== Early proteome changes in mouse tibialis anterior 3 days after muscle-specific p300/CBP double knockout ==

p300 and CBP are paralogous lysine acetyltransferases and transcriptional coactivators. Skeletal muscle-specific deletion of both was induced in adult mice with a tamoxifen-activated Cre driven by the human skeletal actin promoter. Tibialis anterior from knockouts 3 days after induction was compared with wild-type muscle.

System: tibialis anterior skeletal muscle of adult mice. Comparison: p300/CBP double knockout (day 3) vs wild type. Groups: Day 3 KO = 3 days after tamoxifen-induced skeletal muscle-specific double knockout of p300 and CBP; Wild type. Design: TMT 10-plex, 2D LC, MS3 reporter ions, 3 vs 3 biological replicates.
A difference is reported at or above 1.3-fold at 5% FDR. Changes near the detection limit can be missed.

Of 2655 proteins compared, 8 were higher and 32 lower in “Day 3 KO” than in “Wild type”.

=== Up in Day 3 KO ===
Glutamine--fructose-6-phosphate aminotransferase [isomerizing] 1 (Gfpt1): 1.9x, 3/3 agree, q=0.05; Actin-binding Rho-activating protein (Abra): 1.9x, 3/3 agree, q=0.002; KIF-binding protein (Kifbp): 1.7x, 3/3 agree, q=0.004; Calcyclin-binding protein (Cacybp): 1.4x, 3/3 agree, q=0.01; Tetratricopeptide repeat protein 1 (Ttc1): 1.4x, 3/3 agree, q=0.03; Charged multivesicular body protein 1a (Chmp1a): 1.4x, 3/3 agree, q=0.05; V-type proton ATPase subunit F (Atp6v1f): 1.4x, 3/3 agree, q=0.04; G-rich sequence factor 1 (Grsf1): 1.3x, 3/3 agree, q=0.03.

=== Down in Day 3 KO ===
Musculoskeletal embryonic nuclear protein 1 (Mustn1): 2.8x, 3/3 agree, q=0.02; Nexilin (Nexn): 1.9x, 3/3 agree, q=0.002; Cysteine and glycine-rich protein 3 (Csrp3): 1.9x, 3/3 agree, q=0.03; Nebulin-related-anchoring protein (Nrap): 1.8x, 3/3 agree, q=0.03; Smoothelin-like protein 1 (Smtnl1): 1.7x, 3/3 agree, q=0.04; Heat shock protein beta-7 (Hspb7): 1.7x, 3/3 agree, q=0.02; Transforming acidic coiled-coil-containing protein 2 (Tacc2): 1.7x, 3/3 agree, q=0.004; F-box only protein 40 (Fbxo40): 1.7x, 3/3 agree, q=0.002; Glutamine synthetase (Glul): 1.6x, 3/3 agree, q=0.009; Leiomodin-3 (Lmod3): 1.6x, 3/3 agree, q=0.01; Fibroblast growth factor 1 (Fgf1): 1.6x, 3/3 agree, q=0.03; TBC1 domain family member 1 (Tbc1d1): 1.6x, 3/3 agree, q=0.002; Kelch-like protein 40 (Klhl40): 1.6x, 3/3 agree, q=0.02; Angiopoietin-related protein 7 (Angptl7): 1.5x, 3/3 agree, q=0.03; Sodium channel regulatory subunit beta-4 (Scn4b): 1.5x, 3/3 agree, q=0.01; Reticulophagy regulator 1 (Retreg1): 1.5x, 3/3 agree, q=0.02; Uncharacterized protein C4orf54 homolog (1110002E22Rik): 1.5x, 3/3 agree, q=0.05; Y-box-binding protein 3 (Ybx3): 1.5x, 3/3 agree, q=0.02; Kelch-like protein 31 (Klhl31): 1.5x, 3/3 agree, q=0.02; PDZ and LIM domain protein 3 (Pdlim3): 1.4x, 3/3 agree, q=0.01.
Four and a half LIM domains protein 1 (Fhl1): 1.4x, 3/3 agree, q=0.02; DnaJ homolog subfamily B member 5 (Dnajb5): 1.4x, 3/3 agree, q=0.01; Smoothelin-like protein 2 (Smtnl2): 1.4x, 3/3 agree, q=0.04; Smoothelin (Smtn): 1.4x, 3/3 agree, q=0.01; Connector enhancer of kinase suppressor of Ras 1 (Cnksr1): 1.4x, 3/3 agree, q=0.02; Unconventional myosin-XVIIIa (Myo18a): 1.4x, 3/3 agree, q=0.01; Serine/threonine-protein kinase SBK2 (Sbk2): 1.4x, 3/3 agree, q=0.01; Signal transducer and activator of transcription 5B (Stat5b): 1.4x, 3/3 agree, q=0.02; Uveal autoantigen with coiled-coil domains and ankyrin repeats (Uaca): 1.3x, 3/3 agree, q=0.05; Protein mono-ADP-ribosyltransferase PARP3 (Parp3): 1.3x, 3/3 agree, q=0.02; Glycerophosphocholine phosphodiesterase GPCPD1 (Gpcpd1): 1.3x, 3/3 agree, q=0.02; LIM domain only 7 (Lmo7): 1.3x, 3/3 agree, q=0.03.

Many of the lowered proteins belong to the sarcomere and Z-disc, including nexilin, Csrp3 (MLP), Nrap, leiomodin-3, Hspb7, Klhl40, Pdlim3 and Fhl1. TBC1D1, a Rab GTPase-activating protein that controls GLUT4 trafficking, is also reduced. Fold changes are modest at this early time point.